**CELE_F19B6.1 (Uridine kinase) in Caenorhabditis elegans [H2L2A8]**

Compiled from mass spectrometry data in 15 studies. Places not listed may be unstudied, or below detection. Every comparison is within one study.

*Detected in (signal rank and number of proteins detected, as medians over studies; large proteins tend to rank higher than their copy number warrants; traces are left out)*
• embryo	no. 750 of 1900 (1 study)
• whole animal	no. 1500 of 5500 (2 studies, 1100 to 2000)
• gonad	no. 1100 of 2500 (1 study)
• whole body	no. 1900 of 5100 (5 studies, 1000 to 3000)
• whole organism	no. 1900 of 4100 (4 studies, 1600 to 2200)
• young adult	no. 2300 of 4900 (1 study)
• dauer larva	no. 2000 of 3100 (1 study)
• larva	no. 2200 of 3300 (1 study)

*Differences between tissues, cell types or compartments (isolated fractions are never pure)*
• Caenorhabditis elegans; gonad vs intestine, single-worm tissue: 12-fold higher (n=6)
• Caenorhabditis elegans; gonad vs intestine, tissue pooled from five worms: 3.9-fold higher (n=4)